Title: Pseudomonas aeruginosa PA4619 – Probable c-type cytochrome

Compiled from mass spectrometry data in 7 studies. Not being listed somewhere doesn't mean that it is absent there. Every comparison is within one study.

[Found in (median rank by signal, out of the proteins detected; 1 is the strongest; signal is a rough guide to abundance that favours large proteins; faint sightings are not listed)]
cultured cells (Pseudomonas aeruginosa with Pseudomonas phage phiKZ)	rank 1100 of 3300 (1 study)
cultured cells	rank 1300 of 3500 (6 studies, 350 to 2500)
cultured cells (Pseudomonas aeruginosa with Pseudomonas phage WCHPA-P1)	rank 2300 of 3400 (1 study)

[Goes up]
aztreonam (4 h) vs untreated 4 h control [Pseudomonas aeruginosa clinical isolate LESB58 grown in cation-adjusted Mueller-Hinton broth]: 1.6-fold (n=4)

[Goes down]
hydrogen peroxide (2 h) vs untreated 2 h control [Pseudomonas aeruginosa clinical isolate LESB58 grown in cation-adjusted Mueller-Hinton broth]: 5.7-fold (n=4)
10 µM D3 vs DMSO [Pseudomonas aeruginosa PAO1 cells]: 1.5-fold (n=4)